## Neuferricin (CYB5D2) in Sus scrofa [A0A287B291]

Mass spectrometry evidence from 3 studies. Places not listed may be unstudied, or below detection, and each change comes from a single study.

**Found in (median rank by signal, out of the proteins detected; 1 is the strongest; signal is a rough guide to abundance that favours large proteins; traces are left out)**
granulosa cells [#1800 of 4300 (1 study)]
pituitary gland [#3300 of 6400 (1 study)]
pancreatic ductal organoids [#4500 of 8300 (1 study)]